## Granulin precursor (GRN), Canis lupus [E2RHN1]

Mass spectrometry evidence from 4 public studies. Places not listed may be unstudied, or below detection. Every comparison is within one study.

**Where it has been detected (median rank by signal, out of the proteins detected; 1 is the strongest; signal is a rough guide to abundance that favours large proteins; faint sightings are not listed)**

* endothelial colony-forming cells  rank 1800 of 7200 (1 study)
* mammary tumor  rank 1000 of 2000 (1 study)

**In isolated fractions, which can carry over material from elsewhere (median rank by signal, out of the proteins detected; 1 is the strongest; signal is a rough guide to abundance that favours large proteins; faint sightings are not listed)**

* adipose-derived mesenchymal stem cells, culture medium  rank 210 of 770 (1 study)

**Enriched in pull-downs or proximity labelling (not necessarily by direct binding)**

* anti-GFP pull-downs from MDCK-C7 cells expressing tagged human claudins or GFP; claudin 15 pull-down vs GFP alone: 2.7x (n=4)